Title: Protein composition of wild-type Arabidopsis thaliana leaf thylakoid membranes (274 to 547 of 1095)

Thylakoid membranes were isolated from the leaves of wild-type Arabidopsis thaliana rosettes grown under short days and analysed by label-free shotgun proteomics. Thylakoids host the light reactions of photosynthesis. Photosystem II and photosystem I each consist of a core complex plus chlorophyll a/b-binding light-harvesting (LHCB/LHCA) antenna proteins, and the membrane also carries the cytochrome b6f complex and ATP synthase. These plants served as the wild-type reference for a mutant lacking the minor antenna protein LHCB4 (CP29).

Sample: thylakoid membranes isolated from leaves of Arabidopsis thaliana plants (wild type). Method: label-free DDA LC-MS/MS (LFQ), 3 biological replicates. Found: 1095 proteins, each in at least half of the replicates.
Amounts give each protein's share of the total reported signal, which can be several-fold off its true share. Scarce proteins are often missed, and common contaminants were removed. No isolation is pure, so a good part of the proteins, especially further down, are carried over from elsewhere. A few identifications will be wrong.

Rank	Gene name	Protein	Abundance (ppm)	Detected in	Annotated in
274	PPD5	PsbP domain-containing protein 5, chloroplastic	200	3/3	plastid and chloroplast
275	rps11	Small ribosomal subunit protein uS11c	200	3/3	plastid and chloroplast
276	LPA1	Protein LOW PSII ACCUMULATION 1, chloroplastic	200	3/3	plastid and chloroplast
277	RPL21	Large ribosomal subunit protein bL21c	200	3/3	plastid and chloroplast
278	SCY1	Preprotein translocase subunit SCY1, chloroplastic	200	3/3	plastid and chloroplast
279	At1g65230	Transmembrane protein, putative (DUF2358)	200	3/3	
280	At5g27670/RAT5/At4g27230/…	Probable histone H2A.5	190	3/3	nucleus and chromosome
281	VDAC1	Mitochondrial outer membrane protein porin 1	190	3/3	mitochondrion
282	At2g20420	Succinate--CoA ligase [ADP-forming] subunit beta, mitochondrial	190	3/3	mitochondrion
283	PSB28	Photosystem II reaction center PSB28 protein, chloroplastic	190	3/3	plastid and chloroplast
284	CHL	Chloroplastic lipocalin	190	3/3	plastid and chloroplast
285	STN8	Serine/threonine-protein kinase STN8, chloroplastic	190	3/3	plastid and chloroplast
286	PPD1	PsbP domain-containing protein 1, chloroplastic	190	3/3	plastid and chloroplast
287	rps2	Small ribosomal subunit protein uS2c	190	3/3	plastid and chloroplast
288	RPL31	Large ribosomal subunit protein bL31c	180	3/3	plastid and chloroplast
289	CLD1	Alpha/beta-Hydrolases superfamily protein	180	3/3	
290	PDH2	Pyruvate dehydrogenase E1 component subunit beta-1, mitochondrial	180	3/3	mitochondrion
291	FKBP19	Peptidyl-prolyl cis-trans isomerase FKBP19, chloroplastic	180	3/3	plastid and chloroplast
292	At2g03420	Uncharacterized protein At2g03420	180	3/3	
293	At4g02725	At4g02725	180	3/3	
294	HHL1	Protein HHL1, chloroplastic	180	3/3	plastid and chloroplast
295	FDH1	Formate dehydrogenase, chloroplastic/mitochondrial	170	3/3	mitochondrion and plastid
296	ndhK	NAD(P)H-quinone oxidoreductase subunit K, chloroplastic	170	3/3	plastid and chloroplast
297	PGK1	Phosphoglycerate kinase 1, chloroplastic	170	3/3	plastid and chloroplast
298	PLSP1	Chloroplast processing peptidase	170	3/3	plastid and chloroplast
299	At3g15360	Thioredoxin M4, chloroplastic	170	3/3	plastid and chloroplast
300	LHCA5	Photosystem I chlorophyll a/b-binding protein 5, chloroplastic	170	3/3	plastid and chloroplast
301	At4g13200	Uncharacterized protein At4g13200, chloroplastic	170	3/3	plastid and chloroplast
302	BIP1	Heat shock 70 kDa protein BIP1	170	3/3	endoplasmic reticulum and nucleus
303	CBR2	NADH-cytochrome b5 reductase-like protein	160	3/3	mitochondrion
304	TATB	Sec-independent protein translocase protein TATB, chloroplastic	160	3/3	plastid and chloroplast
305	CCD4	Probable carotenoid cleavage dioxygenase 4, chloroplastic	160	3/3	plastid and chloroplast
306	CBSX3	CBS domain-containing protein CBSX3, mitochondrial	160	3/3	mitochondrion
307	MPPalpha1	Probable mitochondrial-processing peptidase subunit alpha-1, mitochondrial	160	3/3	mitochondrion
308	At5g47030	ATP synthase subunit delta', mitochondrial	160	3/3	mitochondrion
309	rps12-A	Small ribosomal subunit protein uS12cz/uS12cy	160	3/3	plastid and chloroplast
310	CAT2	Catalase-2	160	3/3	cytoplasm and cytosol
311	rpl22	Large ribosomal subunit protein uL22c	160	3/3	plastid and chloroplast
312	VIPP1	Membrane-associated protein VIPP1, chloroplastic	160	3/3	plastid and chloroplast
313	VDAC2	Mitochondrial outer membrane protein porin 2	150	3/3	mitochondrion
314	PAP2	Probable plastid-lipid-associated protein 2, chloroplastic	150	3/3	plastid and chloroplast
315	MZB10.8	8-amino-7-oxononanoate synthase	150	3/3	
316	RPL24	Large ribosomal subunit protein uL24c	150	3/3	plastid and chloroplast
317	CPN60	Chaperonin CPN60, mitochondrial	150	3/3	mitochondrion
318	At1g68590	Small ribosomal subunit protein cS23z	150	3/3	plastid and chloroplast
319	At4g24930	Thylakoid lumenal 17.9 kDa protein, chloroplastic	150	3/3	plastid and chloroplast
320	PPD4	PsbP domain-containing protein 4, chloroplastic	150	3/3	plastid and chloroplast
321	At4g28025	Uncharacterized protein At4g28025	150	3/3	
322	ndhJ	NAD(P)H-quinone oxidoreductase subunit J, chloroplastic	150	3/3	plastid and chloroplast
323	At1g32220	Uncharacterized protein At1g32220, chloroplastic	150	3/3	plastid and chloroplast
324	At1g42960	Inner membrane localized protein	150	3/3	
325	rpl20	Large ribosomal subunit protein bL20c	150	3/3	plastid and chloroplast
326	At3g63540	Thylakoid lumenal 19 kDa protein, chloroplastic	150	3/3	plastid and chloroplast
327	At2g20920	At2g20920/F5H14.11	140	3/3	
328	QCR7-1	Cytochrome b-c1 complex subunit 7-1, mitochondrial	140	3/3	mitochondrion
329	VDE1	Violaxanthin de-epoxidase, chloroplastic	140	3/3	plastid and chloroplast
330	HCF164	Thioredoxin-like protein HCF164, chloroplastic	140	3/3	plastid and chloroplast
331	SPPA	Serine protease SPPA, chloroplastic	140	3/3	plastid and chloroplast
332	CPN10	10 kDa chaperonin, mitochondrial	140	3/3	mitochondrion
333	At1g49975	At1g49975	140	3/3	
334	CYTC-1/CYTC-2	Cytochrome c-1	140	3/3	mitochondrion
335	OHP1	Light-harvesting complex-like protein OHP1, chloroplastic	140	3/3	plastid and chloroplast
336	At1g52510	Alpha/beta-Hydrolases superfamily protein	140	3/3	
337	PRXIIF	Peroxiredoxin-2F, mitochondrial	140	3/3	mitochondrion
338	MTG13.11	Low-density receptor-like protein	140	3/3	
339	At1g50450	At1g50450/F11F12_20	130	3/3	
340	CHC1/CHC2	Clathrin heavy chain 1	130	3/3	cytoplasmic vesicle membrane and membrane
341	CLPC1	Chaperone protein ClpC1, chloroplastic	130	3/3	plastid and chloroplast
342	At2g21870	Probable ATP synthase 24 kDa subunit, mitochondrial	130	3/3	mitochondrion
343	TGG2	Myrosinase 2	130	3/3	
344	BOU	Mitochondrial carnitine/acylcarnitine carrier-like protein	130	3/3	mitochondrion
345	OEP161	Outer envelope pore protein 16-1, chloroplastic	130	3/3	plastid and chloroplast
346	DAC	AT3g17930/MEB5_15	130	3/3	
347	ATPC	ATP synthase subunit gamma, mitochondrial	130	3/3	mitochondrion
348	TL20.3	Thylakoid lumenal protein TL20.3, chloroplastic	130	3/3	plastid and chloroplast
349	PHB3	Prohibitin-3, mitochondrial	130	3/3	cell membrane and mitochondrion
350	TIC20-V	Protein TIC 20-v, chloroplastic	130	2/3	plastid and chloroplast
351	UCR1-1/UCR1-2	Cytochrome b-c1 complex subunit Rieske-1, mitochondrial	130	3/3	mitochondrion
352	At1g03680	Thioredoxin M1, chloroplastic	130	3/3	plastid and chloroplast
353	TKL-1	Transketolase-1, chloroplastic	130	3/3	plastid and chloroplast
354	At1g01170	At1g01170	130	3/3	
355	MET1	Protein MET1, chloroplastic	130	3/3	plastid and chloroplast
356	MSD1	Superoxide dismutase [Mn] 1, mitochondrial	130	3/3	mitochondrion
357	CPN60B1	Chaperonin 60 subunit beta 1, chloroplastic	130	3/3	plastid and chloroplast
358	FLAP1	FLUCTUATING-LIGHT-ACCLIMATION protein 1, chloroplastic	130	3/3	plastid and chloroplast
359	FC2	Ferrochelatase-2, chloroplastic	120	3/3	plastid and chloroplast
360	At3g13930	Dihydrolipoyllysine-residue acetyltransferase component 2 of pyruvate dehydrogenase complex, mitochondrial	120	3/3	mitochondrion
361	CP29A	29 kDa ribonucleoprotein, chloroplastic	120	3/3	plastid and chloroplast
362	RPL13	Large ribosomal subunit protein uL13c	120	3/3	plastid and chloroplast
363	NDHV	DUF2996 family protein	120	3/3	
364	COX6B-1	Cytochrome c oxidase subunit 6b-1	120	3/3	mitochondrion
365	At1g28140	F3H9.20 protein	120	3/3	
366	Z-ISO	15-cis-zeta-carotene isomerase, chloroplastic	120	3/3	plastid and chloroplast
367	At4g28740	LOW PSII ACCUMULATION-like protein	120	3/3	
368	PDS	15-cis-phytoene desaturase, chloroplastic/chromoplastic	120	3/3	plastid and chloroplast
369	PAO	Pheophorbide a oxygenase, chloroplastic	120	3/3	plastid and chloroplast
370	ADK1	Adenylate kinase 4	120	3/3	cytoplasm
371	ABC1K1	Protein ACTIVITY OF BC1 COMPLEX KINASE 1, chloroplastic	120	3/3	plastid and chloroplast
372	ABC1K8	Protein ACTIVITY OF BC1 COMPLEX KINASE 8, chloroplastic	120	3/3	plastid and chloroplast
373	GLN2	Glutamine synthetase, chloroplastic/mitochondrial	120	3/3	plastid and chloroplast
374	ALDH2B4	Aldehyde dehydrogenase family 2 member B4, mitochondrial	120	3/3	mitochondrion
375	FKBP18	Peptidyl-prolyl cis-trans isomerase FKBP18, chloroplastic	110	3/3	plastid and chloroplast
376	At5g24165	At5g24165	110	3/3	
377	RH3	DEAD-box ATP-dependent RNA helicase 3, chloroplastic	110	3/3	plastid and chloroplast
378	RPL18	Large ribosomal subunit protein uL18c	110	3/3	plastid and chloroplast
379	YMF19	ATP synthase protein YMF19	110	3/3	mitochondrion
380	DEGP8	Protease Do-like 8, chloroplastic	110	3/3	plastid and chloroplast
381	HSP70-6	Heat shock 70 kDa protein 6, chloroplastic	110	3/3	plastid and chloroplast
382	At5g03900	Uncharacterized protein At5g03900, chloroplastic	110	3/3	plastid and chloroplast
383	DIT2-1	Dicarboxylate transporter 2.1, chloroplastic	110	3/3	plastid and chloroplast
384	CYP20-3	Peptidyl-prolyl cis-trans isomerase CYP20-3, chloroplastic	110	3/3	plastid and chloroplast
385	At4g26910	Dihydrolipoyllysine-residue succinyltransferase component of 2-oxoglutarate dehydrogenase complex 2, mitochondrial	110	3/3	mitochondrion
386	ALDH3I1	Aldehyde dehydrogenase family 3 member I1, chloroplastic	110	3/3	plastid and chloroplast
387	C7A10.830	Alpha/beta-Hydrolases superfamily protein	110	3/3	
388	TRXM2	Thioredoxin M2, chloroplastic	110	3/3	plastid and chloroplast
389	At5g52970	Thylakoid lumenal 15.0 kDa protein 2, chloroplastic	110	3/3	plastid and chloroplast
390	COX2	Cytochrome c oxidase subunit 2	110	3/3	mitochondrion
391	F4F15.340	AT3g52230/F4F15_340	100	3/3	
392	ARASP	Membrane metalloprotease ARASP, chloroplastic	100	3/3	plastid and chloroplast
393	PPD3	PsbP domain-containing protein 3, chloroplastic	100	3/3	plastid and chloroplast
394	MJC20.18	Uncharacterized protein At5g42070	100	3/3	
395	At2g36885	Expressed protein	100	3/3	
396	PPH1	Protein phosphatase 2C 57	100	3/3	membrane and plastid
397	FZL	Probable transmembrane GTPase FZO-like, chloroplastic	100	3/3	plastid and chloroplast
398	NHD1	Sodium/proton antiporter 1	100	3/3	plastid and chloroplast
399	At5g08300	Succinate--CoA ligase [ADP-forming] subunit alpha-1, mitochondrial	100	3/3	mitochondrion
400	At1g01080	RNA-binding (RRM/RBD/RNP motifs) family protein	100	3/3	
401	CIP111	Calmodulin-interacting protein 111	100	3/3	
402	TATC	Sec-independent protein translocase protein TATC, chloroplastic	100	3/3	plastid and chloroplast
403	F11F8_15	FAD/NAD(P)-binding oxidoreductase family protein	99	3/3	
404	MTG10.17	ATP-dependent Clp protease ATP-binding subunit	98	3/3	
405	At5g48790	AT5g48790/K24G6_12	98	3/3	
406	At1g78915	Tetratricopeptide repeat (TPR)-like superfamily protein	98	3/3	
407	ACO3	Aconitate hydratase 3, mitochondrial	97	3/3	mitochondrion and cytoplasm
408	MS3	5-methyltetrahydropteroyltriglutamate--homocysteine methyltransferase 3, chloroplastic	97	3/3	plastid and chloroplast
409	LTO1	Thiol-disulfide oxidoreductase LTO1	96	3/3	plastid and chloroplast
410	LIR1	Light-regulated protein 1, chloroplastic	96	3/3	plastid and chloroplast
411	At4g12830	AT4g12830/T20K18_180	95	3/3	
412	At4g30010	AT4g30010/F6G3_40	94	3/3	
413	RPL29	Large ribosomal subunit protein uL29c	94	3/3	plastid and chloroplast
414	LPA2	Protein LPA2	93	3/3	plastid and chloroplast
415	RGGC	RGG repeats nuclear RNA binding protein C	93	3/3	nucleus and cytoplasm
416	NDC1	Alternative NAD(P)H-ubiquinone oxidoreductase C1, chloroplastic/mitochondrial	92	3/3	mitochondrion and plastid
417	ycf3	Photosystem I assembly protein Ycf3	91	3/3	plastid and chloroplast
418	KEA3	K(+) efflux antiporter 3, chloroplastic	90	3/3	plastid and chloroplast
419	GAMMACA2	Gamma carbonic anhydrase 2, mitochondrial	90	3/3	mitochondrion
420	NAD7	NADH dehydrogenase [ubiquinone] iron-sulfur protein 2	90	3/3	mitochondrion
421	At5g27390	Tagatose-6-phosphate ketose/aldose isomerase, putative (Mog1/PsbP/DUF1795-like photosystem II reaction center PsbP family protein)	89	3/3	
422	PRXIIE	Peroxiredoxin-2E, chloroplastic	89	3/3	plastid and chloroplast
423	NAD9	NADH dehydrogenase [ubiquinone] iron-sulfur protein 3	89	3/3	mitochondrion
424	EMB1467	NADH dehydrogenase [ubiquinone] iron-sulfur protein 1, mitochondrial	89	3/3	mitochondrion
425	At5g55070	Dihydrolipoyllysine-residue succinyltransferase component of 2-oxoglutarate dehydrogenase complex 1, mitochondrial	88	3/3	mitochondrion
426	At1g44920	T12C22.21 protein	87	3/3	
427	ALDH5F1	Succinate-semialdehyde dehydrogenase, mitochondrial	87	3/3	mitochondrion
428	SECA1	Protein translocase subunit SECA1, chloroplastic	86	3/3	plastid and chloroplast
429	TIC55	Protein TIC 55, chloroplastic	86	3/3	plastid and chloroplast
430	At5g35170	Adenylate kinase 5, chloroplastic	86	3/3	plastid and chloroplast
431	RPS16-1	Small ribosomal subunit protein bS16cy	85	3/3	plastid and chloroplast
432	BCA2	Beta carbonic anhydrase 2, chloroplastic	85	3/3	plastid and chloroplast
433	QCR9	Cytochrome b-c1 complex subunit 9, mitochondrial	84	3/3	mitochondrion
434	HSP70-10	Heat shock 70 kDa protein 10, mitochondrial	84	3/3	mitochondrion
435	At5g52840	Probable NADH dehydrogenase [ubiquinone] 1 alpha subcomplex subunit 5, mitochondrial	83	3/3	mitochondrion
436	At2g41040	Uncharacterized methyltransferase At2g41040, chloroplastic	83	3/3	plastid and chloroplast
437	At5g24490	30S ribosomal protein	83	3/3	
438	APX3	L-ascorbate peroxidase 3	82	3/3	peroxisome and glyoxysome membrane
439	CSY4	Citrate synthase 4, mitochondrial	82	3/3	mitochondrion
440	CSP41B	Chloroplast stem-loop binding protein of 41 kDa b, chloroplastic	82	3/3	plastid and chloroplast
441	PEX11D	Peroxisomal membrane protein 11D	81	3/3	peroxisome
442	F27K19_190	Transmembrane protein	81	3/3	
443	At4g02580	NADH dehydrogenase [ubiquinone] flavoprotein 2, mitochondrial	81	3/3	mitochondrion
444	DIT1	Dicarboxylate transporter 1, chloroplastic	81	2/3	plastid and chloroplast
445	SDH1-1	Succinate dehydrogenase [ubiquinone] flavoprotein subunit 1, mitochondrial	80	3/3	mitochondrion
446	At2g27680	At2g27680/F15K20.22	80	3/3	
447	At1g78140	Uncharacterized methyltransferase At1g78140, chloroplastic	80	3/3	plastid and chloroplast
448	ALBA1	Alba DNA/RNA-binding protein	80	2/3	
449	CP31A	31 kDa ribonucleoprotein, chloroplastic	79	3/3	plastid and chloroplast
450	FFC	Signal recognition particle subunit SRP54, chloroplastic	79	3/3	plastid and chloroplast
451	EGY1	Probable zinc metalloprotease EGY1, chloroplastic	79	3/3	plastid and chloroplast
452	EMB2360	Glutathione reductase, chloroplastic	79	3/3	plastid and chloroplast
453	TOC75-3	Protein TOC75-3, chloroplastic	79	3/3	plastid and chloroplast
454	At3g13860	Chaperonin CPN60-like 2, mitochondrial	78	3/3	mitochondrion
455	VTE1	Tocopherol cyclase, chloroplastic	78	3/3	plastid and chloroplast
456	OEP163	Outer envelope pore protein 16-3, chloroplastic/mitochondrial	77	3/3	plastid and chloroplast
457	ASP1	Aspartate aminotransferase, mitochondrial	77	3/3	mitochondrion
458	POP2	Gamma-aminobutyrate transaminase POP2, mitochondrial	77	3/3	mitochondrion
459	CYP709B2	Cytochrome P450 709B2	77	3/3	membrane
460	At2g20360	NADH dehydrogenase [ubiquinone] 1 alpha subcomplex subunit 9, mitochondrial	76	3/3	mitochondrion
461	At3g62530	ARM repeat superfamily protein	76	3/3	
462	At2g02050	NADH dehydrogenase [ubiquinone] 1 beta subcomplex subunit 7	76	3/3	mitochondrion
463	LUT2	Lycopene epsilon cyclase, chloroplastic	76	3/3	plastid and chloroplast
464	PIP2-1	Aquaporin PIP2-1	76	3/3	cell membrane
465	At2g42975	Myosin-G heavy chain-like protein	76	3/3	
466	E1 ALPHA	Pyruvate dehydrogenase E1 component subunit alpha-1, mitochondrial	76	3/3	mitochondrion
467	RBG2	Glycine-rich RNA-binding protein 2, mitochondrial	75	3/3	mitochondrion and secreted
468	At3g58610	Ketol-acid reductoisomerase, chloroplastic	75	3/3	plastid and chloroplast
469	HEMA1	Glutamyl-tRNA reductase 1, chloroplastic	75	3/3	plastid and chloroplast
470	At3g25805	Transmembrane protein	74	3/3	
471	GAPA2	Glyceraldehyde-3-phosphate dehydrogenase GAPA2, chloroplastic	74	3/3	plastid and chloroplast
472	At1g71480	At1g71480	74	3/3	
473	CTF2A	FAD/NAD(P)-binding oxidoreductase family protein	73	3/3	
474	At1g32060	Phosphoribulokinase, chloroplastic	73	3/3	plastid and chloroplast
475	RPS31	Small ribosomal subunit protein bTHXc	73	3/3	plastid and chloroplast
476	RPS9	Small ribosomal subunit protein uS9c	73	3/3	plastid and chloroplast
477	FKBP20-2	Peptidyl-prolyl cis-trans isomerase FKBP20-2, chloroplastic	73	3/3	plastid and chloroplast
478	GHS1	Ribosomal protein S21 family protein	73	3/3	
479	At3g47520	Malate dehydrogenase, chloroplastic	72	3/3	plastid and chloroplast
480	PUMP1	Mitochondrial uncoupling protein 1	72	3/3	mitochondrion
481	At5g59250	D-xylose-proton symporter-like 3, chloroplastic	72	3/3	plastid and chloroplast
482	At5g27290	At5g27290	72	3/3	
483	PTAC2	Pentatricopeptide repeat-containing protein At1g74850, chloroplastic	71	3/3	plastid and chloroplast
484	ARF4	Auxin response factor 4	71	2/3	nucleus
485	HCAR	7-hydroxymethyl chlorophyll a reductase, chloroplastic	71	3/3	plastid and chloroplast
486	ALB4	ALBINO3-like protein 1, chloroplastic	71	3/3	plastid and chloroplast
487	GER3	Germin-like protein subfamily 3 member 3	71	3/3	secreted and extracellular space
488	GAD5/GAD4/GAD2/…	Glutamate decarboxylase 5	71	2/3	
489	At2g27290	At2g27290	70	3/3	
490	CHLD	Magnesium-chelatase subunit ChlD, chloroplastic	69	3/3	plastid and chloroplast
491	DJA5	AT4g39960/T5J17_130	69	3/3	
492	HSP70-9	Heat shock 70 kDa protein 9, mitochondrial	69	3/3	mitochondrion and cytoplasm
493	SMC2-1	Structural maintenance of chromosomes protein 2-1	68	2/3	nucleus
494	rpl23-A	Large ribosomal subunit protein uL23cz/uL23cy	68	3/3	plastid and chloroplast
495	At3g55410	2-oxoglutarate dehydrogenase, mitochondrial	68	3/3	
496	VHA-A	V-type proton ATPase catalytic subunit A	68	3/3	vacuole
497	CCB4	Protein COFACTOR ASSEMBLY OF COMPLEX C SUBUNIT B CCB4, chloroplastic	68	3/3	plastid and chloroplast
498	AVP1	Pyrophosphate-energized vacuolar membrane proton pump 1	67	3/3	vacuole and endosome membrane
499	DRP2B/DRP2A	Dynamin-2B	67	3/3	cytoplasm and cytoskeleton
500	CITRX	Thioredoxin-like protein CITRX, chloroplastic	67	3/3	plastid and chloroplast
501	TIC110	Protein TIC110, chloroplastic	67	3/3	plastid and chloroplast
502	CPN60A1	Chaperonin 60 subunit alpha 1, chloroplastic	67	3/3	plastid and chloroplast
503	rps18	Small ribosomal subunit protein bS18c	67	3/3	plastid and chloroplast
504	IDH1	Isocitrate dehydrogenase [NAD] regulatory subunit 1, mitochondrial	66	3/3	mitochondrion
505	LIL3.2	Light-harvesting complex-like protein 3 isotype 2, chloroplastic	66	3/3	plastid and chloroplast
506	At4g17560	Large ribosomal subunit protein bL19cz	66	3/3	plastid and chloroplast
507	At3g15110	At3g15110	66	3/3	
508	ZDS1	Zeta-carotene desaturase, chloroplastic/chromoplastic	66	3/3	plastid and chloroplast
509	LESV	Protein LIKE EARLY STARVATION, chloroplastic	65	3/3	plastid and chloroplast
510	At2g44870	Expressed protein	65	3/3	
511	GAMMACAL2	Gamma carbonic anhydrase-like 2, mitochondrial	64	3/3	mitochondrion
512	ndhL	NAD(P)H-quinone oxidoreductase subunit L, chloroplastic	64	3/3	plastid and chloroplast
513	TERC	Thylakoid membrane protein TERC, chloroplastic	64	3/3	plastid and chloroplast
514	SQD2	Sulfoquinovosyl transferase SQD2	64	3/3	plastid and chloroplast
515	At5g27560	DUF1995 domain protein, putative (DUF1995)	64	3/3	
516	At1g64680	At1g64680	63	3/3	
517	STIC2	Nucleoid-associated protein At2g24020, chloroplastic	63	3/3	plastid and chloroplast
518	HSP70-7	Heat shock 70 kDa protein 7, chloroplastic	63	3/3	plastid and chloroplast
519	RER4	Protein RETICULATA-RELATED 4, chloroplastic	63	3/3	plastid and chloroplast
520	At2g33210	Chaperonin CPN60-like 1, mitochondrial	63	3/3	mitochondrion
521	F13G24.260	Furry	62	3/3	
522	At5g08530	NADH dehydrogenase [ubiquinone] flavoprotein 1, mitochondrial	61	3/3	mitochondrion
523	FBA3	Fructose-bisphosphate aldolase 3, chloroplastic	61	3/3	plastid and chloroplast
524	BCCP1	Biotin carboxyl carrier protein of acetyl-CoA carboxylase 1, chloroplastic	61	3/3	plastid and chloroplast
525	CYC1-1	Cytochrome c1 1, heme protein, mitochondrial	61	3/3	mitochondrion
526	LPD2	Dihydrolipoyl dehydrogenase 2, mitochondrial	61	3/3	mitochondrion
527	rps14	Small ribosomal subunit protein uS14c	61	3/3	plastid and chloroplast
528	LCYB	Lycopene beta/epsilon cyclase protein	60	3/3	
529	At1g71810	Uncharacterized aarF domain-containing protein kinase At1g71810, chloroplastic	60	3/3	plastid and chloroplast
530	RIDA	Reactive Intermediate Deaminase A, chloroplastic	60	3/3	plastid and chloroplast
531	CYP28	Peptidyl-prolyl cis-trans isomerase CYP28, chloroplastic	59	3/3	plastid and chloroplast
532	DJA7	Molecular chaperone Hsp40/DnaJ family protein	59	3/3	
533	GLUTRBP	Glutamyl-tRNA reductase-binding protein, chloroplastic	59	3/3	plastid and chloroplast
534	CPN20	20 kDa chaperonin, chloroplastic	58	3/3	plastid and chloroplast
535	At5g11770	NADH dehydrogenase [ubiquinone] iron-sulfur protein 7, mitochondrial	58	3/3	mitochondrion
536	At1g06690	Uncharacterized oxidoreductase At1g06690, chloroplastic	58	3/3	plastid and chloroplast
537	At4g10000	Thioredoxin family protein	57	3/3	
538	MXC17.8	AT5g24690/MXC17_8	57	3/3	
539	MRS2-11	Magnesium transporter MRS2-11, chloroplastic	57	3/3	plastid and chloroplast
540	MWD9.13	NF-kappa-B inhibitor-like protein	57	3/3	
541	CIB22	NADH dehydrogenase [ubiquinone] 1 beta subcomplex subunit 9	56	3/3	mitochondrion
542	ALDH12A1	Delta-1-pyrroline-5-carboxylate dehydrogenase 12A1, mitochondrial	56	3/3	mitochondrion
543	RBCS-1B	Ribulose bisphosphate carboxylase small subunit 1B, chloroplastic	56	3/3	plastid and chloroplast
544	At2g35410	Putative chloroplast RNA binding protein	56	3/3	
545	IDH5	Isocitrate dehydrogenase [NAD] catalytic subunit 5, mitochondrial	55	3/3	mitochondrion
546	ERD14	Dehydrin ERD14	55	3/3	
547	PAP10	Probable plastid-lipid-associated protein 10, chloroplastic	55	3/3	plastid and chloroplast